## NCU06875 Mog1p/PsbP-like protein, Neurospora crassa

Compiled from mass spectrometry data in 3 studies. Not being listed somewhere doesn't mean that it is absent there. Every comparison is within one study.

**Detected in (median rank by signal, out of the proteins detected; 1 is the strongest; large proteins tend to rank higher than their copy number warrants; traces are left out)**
cultured cells	no. 1100 of 3200 (2 studies)
conidia	no. 1600 of 3600 (1 study)
mycelium	no. 1700 of 3600 (1 study)